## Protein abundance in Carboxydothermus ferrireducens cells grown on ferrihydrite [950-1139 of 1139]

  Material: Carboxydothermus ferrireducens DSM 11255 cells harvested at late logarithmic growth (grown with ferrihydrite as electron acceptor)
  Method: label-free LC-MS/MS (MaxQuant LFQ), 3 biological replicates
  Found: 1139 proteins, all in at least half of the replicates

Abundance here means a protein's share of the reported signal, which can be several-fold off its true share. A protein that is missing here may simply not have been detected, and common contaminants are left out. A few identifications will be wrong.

2510416883 CarfeDRAFT_00002290 hypothetical protein (2510416883CarfeDRAFT_00002290hypothetica): 27 ppm; 2510416784 CarfeDRAFT_00001300 Chromate transport protein ChrA (2510416784CarfeDRAFT_00001300Chromatetra): 26 ppm; 2510417462 CarfeDRAFT_00008190 acetyl-CoA acetyltransferases (2510417462CarfeDRAFT_00008190acetyl-CoAa): 26 ppm; 2510417787 CarfeDRAFT_00011460 stage III sporulation protein AA (2510417787CarfeDRAFT_00011460stageIIIspo): 26 ppm; 2510417374 CarfeDRAFT_00007310 ribonuclease III, bacterial (2510417374CarfeDRAFT_00007310ribonucleas): 26 ppm; 2510419223 CarfeDRAFT_00025930 Glycosyltransferase (2510419223CarfeDRAFT_00025930Glycosyltra): 26 ppm; 2510416974 CarfeDRAFT_00003230 MiaB-like tRNA modifying enzyme (2510416974CarfeDRAFT_00003230MiaB-liketR): 26 ppm; 2510416975 CarfeDRAFT_00003240 RNA methyltransferase, RsmE family (2510416975CarfeDRAFT_00003240RNAmethyltr): 26 ppm; 2510419086 CarfeDRAFT_00024550 phosphoribosylformylglycinamidine synthase I (2510419086CarfeDRAFT_00024550phosphoribo): 26 ppm; 2510417239 CarfeDRAFT_00005940 putative addiction module antidote (2510417239CarfeDRAFT_00005940putativeadd): 26 ppm.
2510418054 CarfeDRAFT_00014150 flagellar basal-body rod protein FlgF (2510418054CarfeDRAFT_00014150flagellarba): 26 ppm; 2510418916 CarfeDRAFT_00022850 Uncharacterized protein conserved in bacteria (2510418916CarfeDRAFT_00022850Uncharacter): 26 ppm; 2510418261 CarfeDRAFT_00016230 Flagellar hook capping protein (2510418261CarfeDRAFT_00016230Flagellarho): 25 ppm; 2510418498 CarfeDRAFT_00018610 PAS domain S-box/diguanylate cyclase (GGDEF) domain (2510418498CarfeDRAFT_00018610PASdomainS-): 25 ppm; 2510419161 CarfeDRAFT_00025300 histidinol-phosphate aminotransferase (2510419161CarfeDRAFT_00025300histidinol-): 25 ppm; 2510417022 CarfeDRAFT_00003730 Predicted methyltransferases (2510417022CarfeDRAFT_00003730Predictedme): 25 ppm; 2510418924 CarfeDRAFT_00022930 hypothetical protein (2510418924CarfeDRAFT_00022930hypothetica): 25 ppm; 2510417212 CarfeDRAFT_00005670 Predicted dehydrogenase (2510417212CarfeDRAFT_00005670Predictedde): 25 ppm; 2510418411 CarfeDRAFT_00017730 hypothetical protein (2510418411CarfeDRAFT_00017730hypothetica): 25 ppm; 2510417919 CarfeDRAFT_00012790 ABC-type antimicrobial peptide transport system, ATPase component (2510417919CarfeDRAFT_00012790ABC-typeant): 24 ppm.
2510418399 CarfeDRAFT_00017610 hypothetical protein (2510418399CarfeDRAFT_00017610hypothetica): 24 ppm; 2510418815 CarfeDRAFT_00021830 Indole-3-glycerol phosphate synthase (2510418815CarfeDRAFT_00021830Indole-3-gl): 24 ppm; 2510417954 CarfeDRAFT_00013140 Glycosyltransferase (2510417954CarfeDRAFT_00013140Glycosyltra): 24 ppm; 2510418829 CarfeDRAFT_00021970 Fe-S oxidoreductase (2510418829CarfeDRAFT_00021970Fe-Soxidore): 24 ppm; 2510417173 CarfeDRAFT_00005260 Fe-S oxidoreductase (2510417173CarfeDRAFT_00005260Fe-Soxidore): 24 ppm; 2510418600 CarfeDRAFT_00019630 dihydroorotate dehydrogenase (subfamily 1) family protein (2510418600CarfeDRAFT_00019630dihydroorot): 24 ppm; 2510416977 CarfeDRAFT_00003260 chaperone protein DnaJ (2510416977CarfeDRAFT_00003260chaperonepr): 24 ppm; 2510419003 CarfeDRAFT_00023720 NAD(P)H-nitrite reductase (2510419003CarfeDRAFT_00023720NAD(P)H-nit): 24 ppm; 2510418262 CarfeDRAFT_00016240 beta-hydroxyacyl-[acyl carrier protein] dehydratase FabZ (2510418262CarfeDRAFT_00016240beta-hydrox): 24 ppm; 2510418626 CarfeDRAFT_00019900 Holliday junction DNA helicase, RuvA subunit (2510418626CarfeDRAFT_00019900Hollidayjun): 24 ppm.
2510417101 CarfeDRAFT_00004520 hypothetical protein (2510417101CarfeDRAFT_00004520hypothetica): 23 ppm; 2510418471 CarfeDRAFT_00018330 (p)ppGpp synthetase, RelA/SpoT family (2510418471CarfeDRAFT_00018330(p)ppGppsyn): 23 ppm; 2510419231 CarfeDRAFT_00026010 CRISPR-associated helicase Cas3/CRISPR-associated endonuclease Cas3-HD (2510419231CarfeDRAFT_00026010CRISPR-asso): 23 ppm; 2510416721 CarfeDRAFT_00000670 conserved hypothetical protein, YceG family (2510416721CarfeDRAFT_00000670conservedhy): 23 ppm; 2510417157 CarfeDRAFT_00005090 ABC-type multidrug transport system, ATPase component (2510417157CarfeDRAFT_00005090ABC-typemul): 23 ppm; 2510417688 CarfeDRAFT_00010460 GTP-binding protein YchF (2510417688CarfeDRAFT_00010460GTP-binding): 23 ppm; 2510417407 CarfeDRAFT_00007640 CoA-substrate-specific enzyme activase, putative (2510417407CarfeDRAFT_00007640CoA-substra): 23 ppm; 2510417540 CarfeDRAFT_00008970 Lysophospholipase (2510417540CarfeDRAFT_00008970Lysophospho): 23 ppm; 2510417622 CarfeDRAFT_00009790 Predicted ATPase (AAA+ superfamily) (2510417622CarfeDRAFT_00009790PredictedAT): 22 ppm; 2510417591 CarfeDRAFT_00009480 Uroporphyrinogen-III decarboxylase (2510417591CarfeDRAFT_00009480Uroporphyri): 22 ppm.
2510417594 CarfeDRAFT_00009510 Pterin binding enzyme. (2510417594CarfeDRAFT_00009510Pterinbindi): 22 ppm; 2510417794 CarfeDRAFT_00011530 hypothetical protein (2510417794CarfeDRAFT_00011530hypothetica): 21 ppm; 2510417851 CarfeDRAFT_00012110 sporulation protein YtfJ (2510417851CarfeDRAFT_00012110sporulation): 21 ppm; 2510418403 CarfeDRAFT_00017650 Uncharacterized conserved protein related to C-terminal domain of eukaryotic chaperone, SACSIN (2510418403CarfeDRAFT_00017650Uncharacter): 21 ppm; 2510418339 CarfeDRAFT_00017010 K+ transport systems, NAD-binding component (2510418339CarfeDRAFT_00017010K+transport): 20 ppm; 2510418070 CarfeDRAFT_00014310 Chemotaxis protein CheC, inhibitor of MCP methylation (2510418070CarfeDRAFT_00014310Chemotaxisp): 20 ppm; 2510418712 CarfeDRAFT_00020780 Cobalamin biosynthesis protein CbiG (2510418712CarfeDRAFT_00020780Cobalaminbi): 20 ppm; 2510418469 CarfeDRAFT_00018310 Uncharacterized membrane protein, possible Na+ channel or pump (2510418469CarfeDRAFT_00018310Uncharacter): 20 ppm; 2510417917 CarfeDRAFT_00012770 ABC-type antimicrobial peptide transport system, permease component (2510417917CarfeDRAFT_00012770ABC-typeant): 20 ppm; 2510417075 CarfeDRAFT_00004260 conserved hypothetical protein (2510417075CarfeDRAFT_00004260conservedhy): 20 ppm.
2510417284 CarfeDRAFT_00006400 tRNA(Ile)-lysidine synthetase, N-terminal domain/tRNA(Ile)-lysidine synthetase, C-terminal domain (2510417284CarfeDRAFT_00006400tRNA(Ile)-l): 20 ppm; 2510417145 CarfeDRAFT_00004970 Actin-like ATPase involved in cell division (2510417145CarfeDRAFT_00004970Actin-likeA): 20 ppm; 2510418863 CarfeDRAFT_00022320 Altronate dehydratase (2510418863CarfeDRAFT_00022320Altronatede): 20 ppm; 2510417804 CarfeDRAFT_00011630 exodeoxyribonuclease VII, large subunit (2510417804CarfeDRAFT_00011630exodeoxyrib): 19 ppm; 2510418665 CarfeDRAFT_00020300 Transcriptional regulators (2510418665CarfeDRAFT_00020300Transcripti): 19 ppm; 2510417423 CarfeDRAFT_00007800 Protein of unknown function (DUF548). (2510417423CarfeDRAFT_00007800Proteinofun): 19 ppm; 2510417147 CarfeDRAFT_00004990 Sporulation and spore germination. (2510417147CarfeDRAFT_00004990Sporulation): 19 ppm; 2510417344 CarfeDRAFT_00007010 riboflavin synthase, alpha subunit (2510417344CarfeDRAFT_00007010riboflavins): 19 ppm; 2510417337 CarfeDRAFT_00006930 ribosomal RNA small subunit methyltransferase RsmB (2510417337CarfeDRAFT_00006930ribosomalRN): 19 ppm; 2510418449 CarfeDRAFT_00018110 Doubled CXXCH motif (Paired_CXXCH_1). (2510418449CarfeDRAFT_00018110DoubledCXXC): 19 ppm.
2510417245 CarfeDRAFT_00006000 excinuclease ABC, B subunit (2510417245CarfeDRAFT_00006000excinucleas): 19 ppm; 2510418649 CarfeDRAFT_00020130 hydrogenase (NiFe) small subunit (hydA) (2510418649CarfeDRAFT_00020130hydrogenase): 19 ppm; 2510416773 CarfeDRAFT_00001190 Signal transduction histidine kinase (2510416773CarfeDRAFT_00001190Signaltrans): 19 ppm; 2510416880 CarfeDRAFT_00002260 universal bacterial protein YeaZ (2510416880CarfeDRAFT_00002260universalba): 19 ppm; 2510417007 CarfeDRAFT_00003580 Mg/Co/Ni transporter MgtE (contains CBS domain) (2510417007CarfeDRAFT_00003580Mg/Co/Nitra): 18 ppm; 2510417391 CarfeDRAFT_00007480 ribosome biogenesis GTP-binding protein YlqF (2510417391CarfeDRAFT_00007480ribosomebio): 18 ppm; 2510419218 CarfeDRAFT_00025880 Glycosyltransferase (2510419218CarfeDRAFT_00025880Glycosyltra): 18 ppm; 2510418153 CarfeDRAFT_00015150 Predicted Zn peptidase (2510418153CarfeDRAFT_00015150PredictedZn): 18 ppm; 2510418492 CarfeDRAFT_00018550 ATPase related to the helicase subunit of the Holliday junction resolvase (2510418492CarfeDRAFT_00018550ATPaserelat): 18 ppm; 2510418365 CarfeDRAFT_00017270 ribosomal protein S12 methylthiotransferase RimO (2510418365CarfeDRAFT_00017270ribosomalpr): 18 ppm.
2510418379 CarfeDRAFT_00017410 Protein containing von Willebrand factor type A (vWA) domain (2510418379CarfeDRAFT_00017410Proteincont): 18 ppm; 2510417428 CarfeDRAFT_00007850 Cystathionine beta-lyase family protein involved in aluminum resistance (2510417428CarfeDRAFT_00007850Cystathioni): 18 ppm; 2510416882 CarfeDRAFT_00002280 putative glycoprotease GCP (2510416882CarfeDRAFT_00002280putativegly): 18 ppm; 2510418897 CarfeDRAFT_00022660 DNA topoisomerase I, bacterial (2510418897CarfeDRAFT_00022660DNAtopoisom): 18 ppm; 2510416684 CarfeDRAFT_00000280 Transcriptional regulator (2510416684CarfeDRAFT_00000280Transcripti): 18 ppm; 2510416997 CarfeDRAFT_00003470 cAMP-binding proteins - catabolite gene activator and regulatory subunit of cAMP-dependent protein kinases (2510416997CarfeDRAFT_00003470cAMP-bindin): 18 ppm; 2510417151 CarfeDRAFT_00005030 Predicted membrane-bound metal-dependent hydrolases (2510417151CarfeDRAFT_00005030Predictedme): 18 ppm; 2510417241 CarfeDRAFT_00005960 Deacetylases, including yeast histone deacetylase and acetoin utilization protein (2510417241CarfeDRAFT_00005960Deacetylase): 17 ppm; 2510418148 CarfeDRAFT_00015100 hypothetical protein (2510418148CarfeDRAFT_00015100hypothetica): 17 ppm; 2510417901 CarfeDRAFT_00012610 stage V sporulation protein D (2510417901CarfeDRAFT_00012610stageVsporu): 17 ppm.
2510417920 CarfeDRAFT_00012800 ABC-type transport system, involved in lipoprotein release, permease component (2510417920CarfeDRAFT_00012800ABC-typetra): 17 ppm; 2510418667 CarfeDRAFT_00020320 O-6-methylguanine DNA methyltransferase (2510418667CarfeDRAFT_00020320O-6-methylg): 17 ppm; 2510417411 CarfeDRAFT_00007680 hypothetical protein (2510417411CarfeDRAFT_00007680hypothetica): 17 ppm; 2510417777 CarfeDRAFT_00011360 Xanthine and CO dehydrogenases maturation factor, XdhC/CoxF family (2510417777CarfeDRAFT_00011360Xanthineand): 17 ppm; 2510417819 CarfeDRAFT_00011780 Glycosyltransferases involved in cell wall biogenesis (2510417819CarfeDRAFT_00011780Glycosyltra): 17 ppm; 2510417828 CarfeDRAFT_00011870 hypothetical protein (2510417828CarfeDRAFT_00011870hypothetica): 17 ppm; 2510418601 CarfeDRAFT_00019640 2-polyprenylphenol hydroxylase and related flavodoxin oxidoreductases (2510418601CarfeDRAFT_000196402-polypreny): 17 ppm; 2510418804 CarfeDRAFT_00021720 rRNA methylases (2510418804CarfeDRAFT_00021720rRNAmethyla): 17 ppm; 2510417582 CarfeDRAFT_00009390 TIGR02688 family protein (2510417582CarfeDRAFT_00009390TIGR02688fa): 16 ppm; 2510418018 CarfeDRAFT_00013790 Flagellar motor protein (2510418018CarfeDRAFT_00013790Flagellarmo): 16 ppm.
2510417903 CarfeDRAFT_00012630 S-adenosyl-methyltransferase MraW (2510417903CarfeDRAFT_00012630S-adenosyl-): 16 ppm; 2510418033 CarfeDRAFT_00013940 dTDP-glucose 4,6-dehydratase (2510418033CarfeDRAFT_00013940dTDP-glucos): 16 ppm; 2510416927 CarfeDRAFT_00002750 Anaerobic dehydrogenases, typically selenocysteine-containing (2510416927CarfeDRAFT_00002750Anaerobicde): 16 ppm; 2510417980 CarfeDRAFT_00013400 His Kinase A (phosphoacceptor) domain./HAMP domain./Histidine kinase-, DNA gyrase B-, and HSP90-like ATPase. (2510417980CarfeDRAFT_00013400HisKinaseA(): 16 ppm; 2510416951 CarfeDRAFT_00002990 Uncharacterized protein conserved in bacteria (2510416951CarfeDRAFT_00002990Uncharacter): 15 ppm; 2510417353 CarfeDRAFT_00007100 Small, acid-soluble spore proteins, alpha/beta type. (2510417353CarfeDRAFT_00007100Small): 15 ppm; 2510417956 CarfeDRAFT_00013160 hydroxylamine reductase (2510417956CarfeDRAFT_00013160hydroxylami): 15 ppm; 2510417319 CarfeDRAFT_00006750 Deacetylases, including yeast histone deacetylase and acetoin utilization protein (2510417319CarfeDRAFT_00006750Deacetylase): 15 ppm; 2510418439 CarfeDRAFT_00018010 arginine decarboxylase, pyruvoyl-dependent (2510418439CarfeDRAFT_00018010argininedec): 15 ppm; 2510419264 CarfeDRAFT_00026340 Predicted ATPase (AAA+ superfamily) (2510419264CarfeDRAFT_00026340PredictedAT): 15 ppm.
2510419082 CarfeDRAFT_00024510 phosphoribosylglycinamide formyltransferase, formyltetrahydrofolate-dependent (2510419082CarfeDRAFT_00024510phosphoribo): 15 ppm; 2510418864 CarfeDRAFT_00022330 PAS domain S-box (2510418864CarfeDRAFT_00022330PASdomainS-): 15 ppm; 2510417229 CarfeDRAFT_00005840 conserved hypothetical protein (2510417229CarfeDRAFT_00005840conservedhy): 15 ppm; 2510418062 CarfeDRAFT_00014230 flagellar biosynthesis protein FlhA (2510418062CarfeDRAFT_00014230flagellarbi): 14 ppm; 2510418253 CarfeDRAFT_00016150 Pterin binding enzyme. (2510418253CarfeDRAFT_00016150Pterinbindi): 14 ppm; 2510417408 CarfeDRAFT_00007650 Uncharacterized protein conserved in bacteria (2510417408CarfeDRAFT_00007650Uncharacter): 14 ppm; 2510417025 CarfeDRAFT_00003760 radical SAM family uncharacterized protein (2510417025CarfeDRAFT_00003760radicalSAMf): 14 ppm; 2510418708 CarfeDRAFT_00020740 Precorrin isomerase (2510418708CarfeDRAFT_00020740Precorrinis): 14 ppm; 2510417552 CarfeDRAFT_00009090 radical SAM protein, TIGR01212 family (2510417552CarfeDRAFT_00009090radicalSAMp): 14 ppm; 2510418837 CarfeDRAFT_00022050 TIGR00299 family protein (2510418837CarfeDRAFT_00022050TIGR00299fa): 14 ppm.
2510418031 CarfeDRAFT_00013920 dTDP-4-dehydrorhamnose 3,5-epimerase and related enzymes (2510418031CarfeDRAFT_00013920dTDP-4-dehy): 14 ppm; 2510418360 CarfeDRAFT_00017220 DNA segregation ATPase FtsK/SpoIIIE and related proteins (2510418360CarfeDRAFT_00017220DNAsegregat): 14 ppm; 2510418266 CarfeDRAFT_00016280 bacterial polymer biosynthesis proteins, WecB/TagA/CpsF family (2510418266CarfeDRAFT_00016280bacterialpo): 13 ppm; 2510416722 CarfeDRAFT_00000680 Collagenase and related proteases (2510416722CarfeDRAFT_00000680Collagenase): 13 ppm; 2510417553 CarfeDRAFT_00009100 Threonine aldolase (2510417553CarfeDRAFT_00009100Threonineal): 13 ppm; 2510417949 CarfeDRAFT_00013090 ubiquinone/menaquinone biosynthesis methyltransferases (2510417949CarfeDRAFT_00013090ubiquinone/): 13 ppm; 2510417472 CarfeDRAFT_00008290 Restriction endonuclease S subunits (2510417472CarfeDRAFT_00008290Restriction): 13 ppm; 2510416988 CarfeDRAFT_00003370 DNA polymerase III, delta subunit (2510416988CarfeDRAFT_00003370DNApolymera): 13 ppm; 2510417430 CarfeDRAFT_00007870 Cytochrome c-type biogenesis protein CcmE (2510417430CarfeDRAFT_00007870Cytochromec): 13 ppm; 2510419155 CarfeDRAFT_00025240 Predicted transcriptional regulators (2510419155CarfeDRAFT_00025240Predictedtr): 13 ppm.
2510419229 CarfeDRAFT_00025990 CRISPR-associated endonuclease Cas1 (2510419229CarfeDRAFT_00025990CRISPR-asso): 13 ppm; 2510417680 CarfeDRAFT_00010380 ribosomal protein L9 (2510417680CarfeDRAFT_00010380ribosomalpr): 13 ppm; 2510417590 CarfeDRAFT_00009470 Predicted cobalamin binding protein (2510417590CarfeDRAFT_00009470Predictedco): 13 ppm; 2510418032 CarfeDRAFT_00013930 dTDP-4-dehydrorhamnose reductase (2510418032CarfeDRAFT_00013930dTDP-4-dehy): 13 ppm; 2510418101 CarfeDRAFT_00014630 hypothetical protein (2510418101CarfeDRAFT_00014630hypothetica): 12 ppm; 2510417671 CarfeDRAFT_00010290 Arginine/lysine/ornithine decarboxylases (2510417671CarfeDRAFT_00010290Arginine/ly): 12 ppm; 2510417799 CarfeDRAFT_00011580 Small integral membrane protein (2510417799CarfeDRAFT_00011580Smallintegr): 12 ppm; 2510419077 CarfeDRAFT_00024460 Electron transfer flavoprotein, beta subunit (2510419077CarfeDRAFT_00024460Electrontra): 12 ppm; 2510417405 CarfeDRAFT_00007620 Response regulators consisting of a CheY-like receiver domain and a winged-helix DNA-binding domain (2510417405CarfeDRAFT_00007620Responsereg): 12 ppm; 2510418291 CarfeDRAFT_00016530 Protein-tyrosine-phosphatase (2510418291CarfeDRAFT_00016530Protein-tyr): 12 ppm.
2510416938 CarfeDRAFT_00002860 Zn-ribbon protein, possibly nucleic acid-binding (2510416938CarfeDRAFT_00002860Zn-ribbonpr): 12 ppm; 2510418036 CarfeDRAFT_00013970 Glycosyltransferases involved in cell wall biogenesis (2510418036CarfeDRAFT_00013970Glycosyltra): 12 ppm; 2510417640 CarfeDRAFT_00009980 transporter, SSS family (2510417640CarfeDRAFT_00009980transporter): 12 ppm; 2510416906 CarfeDRAFT_00002520 Transcriptional regulator containing PAS, AAA-type ATPase, and DNA-binding domains (2510416906CarfeDRAFT_00002520Transcripti): 12 ppm; 2510418382 CarfeDRAFT_00017440 CoA-substrate-specific enzyme activase, putative (2510418382CarfeDRAFT_00017440CoA-substra): 12 ppm; 2510417473 CarfeDRAFT_00008300 type I site-specific deoxyribonuclease, HsdR family (2510417473CarfeDRAFT_00008300typeIsite-s): 12 ppm; 2510417383 CarfeDRAFT_00007400 RNA polymerase sigma factor, sigma-70 family (2510417383CarfeDRAFT_00007400RNApolymera): 12 ppm; 2510418608 CarfeDRAFT_00019720 pseudouridine synthase, RluA family (2510418608CarfeDRAFT_00019720pseudouridi): 12 ppm; 2510417891 CarfeDRAFT_00012510 Cell division septal protein (2510417891CarfeDRAFT_00012510Celldivisio): 12 ppm; 2510418549 CarfeDRAFT_00019120 Flp pilus assembly protein, ATPase CpaF (2510418549CarfeDRAFT_00019120Flppilusass): 12 ppm.
2510418454 CarfeDRAFT_00018160 Transcriptional regulator (2510418454CarfeDRAFT_00018160Transcripti): 12 ppm; 2510417322 CarfeDRAFT_00006780 Trypsin-like serine proteases, typically periplasmic, contain C-terminal PDZ domain (2510417322CarfeDRAFT_00006780Trypsin-lik): 11 ppm; 2510418084 CarfeDRAFT_00014460 Glycosyltransferase (2510418084CarfeDRAFT_00014460Glycosyltra): 11 ppm; 2510417513 CarfeDRAFT_00008700 molybdopterin-guanine dinucleotide biosynthesis protein MobB (2510417513CarfeDRAFT_00008700molybdopter): 11 ppm; 2510417868 CarfeDRAFT_00012280 putative membrane fusion protein (2510417868CarfeDRAFT_00012280putativemem): 11 ppm; 2510417999 CarfeDRAFT_00013590 Methenyl tetrahydrofolate cyclohydrolase (2510417999CarfeDRAFT_00013590Methenyltet): 11 ppm; 2510417913 CarfeDRAFT_00012730 Predicted esterase of the alpha-beta hydrolase superfamily (2510417913CarfeDRAFT_00012730Predictedes): 10 ppm; 2510417184 CarfeDRAFT_00005370 Fatty acid/phospholipid biosynthesis enzyme (2510417184CarfeDRAFT_00005370Fattyacid/p): 10 ppm; 2510419134 CarfeDRAFT_00025030 2-C-methyl-D-erythritol 2,4-cyclodiphosphate synthase (2510419134CarfeDRAFT_000250302-C-methyl-): 10 ppm; 2510416822 CarfeDRAFT_00001680 holo-[acyl-carrier-protein] synthase (2510416822CarfeDRAFT_00001680holo-[acyl-): 10 ppm.
2510419115 CarfeDRAFT_00024840 CRISPR-associated protein Cas5, subtype I-B/TNEAP (2510419115CarfeDRAFT_00024840CRISPR-asso): 9.9 ppm; 2510417208 CarfeDRAFT_00005630 birA, biotin-[acetyl-CoA-carboxylase] ligase region (2510417208CarfeDRAFT_00005630birA): 9.8 ppm; 2510418965 CarfeDRAFT_00023340 endonuclease III (2510418965CarfeDRAFT_00023340endonucleas): 9.7 ppm; 2510417420 CarfeDRAFT_00007770 tRNA-N(6)-(isopentenyl)adenosine-37 thiotransferase enzyme MiaB (2510417420CarfeDRAFT_00007770tRNA-N(6)-(): 9.6 ppm; 2510417162 CarfeDRAFT_00005150 Molecular chaperone (small heat shock protein) (2510417162CarfeDRAFT_00005150Molecularch): 9.6 ppm; 2510419159 CarfeDRAFT_00025280 imidazole glycerol phosphate synthase, glutamine amidotransferase subunit (2510419159CarfeDRAFT_00025280imidazolegl): 9.5 ppm; 2510417849 CarfeDRAFT_00012090 segregation and condensation protein B (2510417849CarfeDRAFT_00012090segregation): 9.4 ppm; 2510417199 CarfeDRAFT_00005540 dihydroneopterin aldolase (2510417199CarfeDRAFT_00005540dihydroneop): 9.2 ppm; 2510416752 CarfeDRAFT_00000980 methylaspartate ammonia-lyase (2510416752CarfeDRAFT_00000980methylaspar): 9.1 ppm; 2510417317 CarfeDRAFT_00006730 Predicted RNA-binding protein (2510417317CarfeDRAFT_00006730PredictedRN): 9.1 ppm.
2510417633 CarfeDRAFT_00009900 GTP-binding protein HflX (2510417633CarfeDRAFT_00009900GTP-binding): 9.1 ppm; 2510416881 CarfeDRAFT_00002270 ribosomal-protein-alanine acetyltransferase (2510416881CarfeDRAFT_00002270ribosomal-p): 8.6 ppm; 2510418232 CarfeDRAFT_00015940 Ethanolamine utilization protein (2510418232CarfeDRAFT_00015940Ethanolamin): 8.6 ppm; 2510419243 CarfeDRAFT_00026130 CRISPR-associated protein Cas5, subtype I-B/TNEAP (2510419243CarfeDRAFT_00026130CRISPR-asso): 8.5 ppm; 2510419044 CarfeDRAFT_00024130 putative CRISPR-associated protein, APE2256 family (2510419044CarfeDRAFT_00024130putativeCRI): 8.5 ppm; 2510419165 CarfeDRAFT_00025340 TrpR-related protein YerC/YecD (2510419165CarfeDRAFT_00025340TrpR-relate): 8.5 ppm; 2510418898 CarfeDRAFT_00022670 DNA protecting protein DprA (2510418898CarfeDRAFT_00022670DNAprotecti): 8.5 ppm; 2510417981 CarfeDRAFT_00013410 ABC-type uncharacterized transport system, periplasmic component (2510417981CarfeDRAFT_00013410ABC-typeunc): 8.5 ppm; 2510419046 CarfeDRAFT_00024150 Predicted transcriptional regulator (2510419046CarfeDRAFT_00024150Predictedtr): 8.2 ppm; 2510418752 CarfeDRAFT_00021190 putative oligopeptide transporter, OPT family (2510418752CarfeDRAFT_00021190putativeoli): 8.1 ppm.
2510417638 CarfeDRAFT_00009960 ABC-type uncharacterized transport system, ATPase component (2510417638CarfeDRAFT_00009960ABC-typeunc): 7.6 ppm; 2510418491 CarfeDRAFT_00018540 thioredoxin (2510418491CarfeDRAFT_00018540thioredoxin): 7.6 ppm; 2510418058 CarfeDRAFT_00014190 flagellar biosynthetic protein FliP (2510418058CarfeDRAFT_00014190flagellarbi): 7.5 ppm; 2510418330 CarfeDRAFT_00016920 ABC-type dipeptide/oligopeptide/nickel transport systems, permease components (2510418330CarfeDRAFT_00016920ABC-typedip): 7.5 ppm; 2510417581 CarfeDRAFT_00009380 hypothetical protein (2510417581CarfeDRAFT_00009380hypothetica): 7.2 ppm; 2510418845 CarfeDRAFT_00022130 hypothetical protein (2510418845CarfeDRAFT_00022130hypothetica): 7.2 ppm; 2510418286 CarfeDRAFT_00016480 Predicted metal-dependent enzyme (2510418286CarfeDRAFT_00016480Predictedme): 7 ppm; 2510418416 CarfeDRAFT_00017780 Soluble lytic murein transglycosylase and related regulatory proteins (some contain LysM/invasin domains) (2510418416CarfeDRAFT_00017780Solublelyti): 7 ppm; 2510419253 CarfeDRAFT_00026230 Primosomal protein N (replication factor Y) - superfamily II helicase (2510419253CarfeDRAFT_00026230Primosomalp): 6.9 ppm; 2510417666 CarfeDRAFT_00010240 Predicted O-methyltransferase (2510417666CarfeDRAFT_00010240PredictedO-): 6.4 ppm.
2510416989 CarfeDRAFT_00003380 Soluble lytic murein transglycosylase and related regulatory proteins (some contain LysM/invasin domains) (2510416989CarfeDRAFT_00003380Solublelyti): 6.3 ppm; 2510416945 CarfeDRAFT_00002930 DNA primase, catalytic core (2510416945CarfeDRAFT_00002930DNAprimase): 6.2 ppm; 2510418881 CarfeDRAFT_00022500 Predicted membrane-associated Zn-dependent proteases 1 (2510418881CarfeDRAFT_00022500Predictedme): 6.1 ppm; 2510418196 CarfeDRAFT_00015580 Transcriptional regulator (2510418196CarfeDRAFT_00015580Transcripti): 5.6 ppm; 2510416865 CarfeDRAFT_00002110 Glutamate synthase domain 2 (2510416865CarfeDRAFT_00002110Glutamatesy): 5.4 ppm; 2510418210 CarfeDRAFT_00015720 riboflavin kinase/FMN adenylyltransferase (2510418210CarfeDRAFT_00015720riboflavink): 4.5 ppm; 2510418968 CarfeDRAFT_00023370 Signal transduction histidine kinase (2510418968CarfeDRAFT_00023370Signaltrans): 4.3 ppm; 2510418974 CarfeDRAFT_00023430 flavoprotein, HI0933 family (2510418974CarfeDRAFT_00023430flavoprotei): 4.1 ppm; 2510419219 CarfeDRAFT_00025890 Phosphomannomutase (2510419219CarfeDRAFT_00025890Phosphomann): 4.1 ppm; 2510417458 CarfeDRAFT_00008150 PAS domain S-box (2510417458CarfeDRAFT_00008150PASdomainS-): 1.7 ppm.